## ALDH1A1 (Aldehyde dehydrogenase 1 family member A1), Sus scrofa [I3LRS5]

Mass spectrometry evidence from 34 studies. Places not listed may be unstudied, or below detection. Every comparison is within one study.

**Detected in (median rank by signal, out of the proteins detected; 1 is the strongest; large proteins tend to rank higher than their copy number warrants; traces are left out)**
* stomach pylorus; rank 7 of 3000 (1 study)
* kidney; rank 9 of 3300 (1 study)
* pituitary gland; rank 18 of 6400 (1 study)
* liver; rank 21 of 3700 (2 studies, 4 to 38)
* pancreatic ductal organoids; rank 46 of 8300 (1 study)
* duodenum; rank 30 of 3500 (1 study)
* endometrium; rank 53 of 5100 (1 study)
* stomach fundus; rank 39 of 2400 (1 study)
* jejunum; rank 60 of 3500 (1 study)
* ileum; rank 67 of 3300 (1 study)
* anterior pituitary cells; rank 130 of 6400 (1 study)
* jejunum; rank 60 of 1300 (1 study)
* jejunum (Sus scrofa domesticus with Porcine epidemic diarrhea virus); rank 69 of 1300 (1 study)
* caudate nucleus; rank 160 of 5100 (1 study)
* lung lower lobe; rank 160 of 3200 (1 study)
* lung upper lobe; rank 160 of 2900 (1 study)
* lung; rank 190 of 4200 (2 studies, 140 to 250)
* artery; rank 170 of 2100 (1 study)
* breast; rank 190 of 2200 (1 study)
* proximal colon; rank 250 of 3500 (1 study)
* lung; rank 330 of 4600 (1 study)
* vocal fold; rank 200 of 1600 (1 study)
* distal colon; rank 300 of 3200 (1 study)
* cecum; rank 330 of 3500 (1 study)
* small intestine submucosa; rank 280 of 1300 (1 study)
* cerebral cortex; rank 650 of 4600 (1 study)
* bladder urothelium; rank 250 of 490 (1 study)
* pancreas; rank 950 of 6500 (2 studies, 310 to 1600)
* skeletal muscle; rank 1000 of 3000 (1 study)
* airway leukocytes; rank 1100 of 2400 (1 study)
* longissimus dorsi muscle; rank 1600 of 5100 (1 study)
* fermented sausage (Sus scrofa with Lactococcus lactis); rank 1000 of 1900 (1 study)
* heart; rank 1300 of 2400 (1 study)
* heart left ventricle; rank 1900 of 3500 (1 study)
* left atrium; rank 2400 of 5200 (1 study)
* left ventricle; rank 2700 of 5000 (1 study)
* right ventricle; rank 2800 of 5000 (1 study)
* right atrium; rank 3200 of 5200 (1 study)

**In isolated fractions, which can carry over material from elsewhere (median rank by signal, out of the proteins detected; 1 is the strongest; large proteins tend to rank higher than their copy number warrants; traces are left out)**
* liver, microsomes; rank 5 of 1600 (1 study)
* liver, cytosol; rank 9 of 1300 (1 study)
* liver, microsomes; rank 33 of 1800 (1 study)
* seminal plasma, extracellular vesicles; rank 43 of 1500 (4 studies, 25 to 97)
* oviductal fluid, extracellular vesicles; rank 33 of 180 (1 study)
* kidney, cytosol; rank 130 of 1600 (1 study)
* gastric parietal cells, tubulovesicles; rank 200 of 2400 (1 study)
* gastric parietal cells, stimulation-associated vesicles; rank 250 of 2400 (1 study)
* artery, decellularized extracellular matrix; rank 370 of 2400 (1 study)

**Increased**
* backfat of Ningxiang barrow pigs; 240 days vs 60 days of age: 1.7x (n=3)
* longissimus dorsi muscle of large-body Lijiang pigs; 6 months vs 0 months old, large-body Lijiang pigs: 2.5x (n=3)
* longissimus dorsi muscle of small-body Lijiang pigs; 6 months vs 0 months old, small-body Lijiang pigs: 2.3x (n=3)

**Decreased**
* skeletal muscle (tibialis cranialis) of 3.5-month-old pigs; Duchenne muscular dystrophy model (DMD exon 52 deletion) vs wild type: 1.6x (n=3)

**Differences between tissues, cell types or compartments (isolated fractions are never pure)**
* gastrointestinal mucus of adult pig; jejunum vs proximal colon: 1.6x higher (n=3)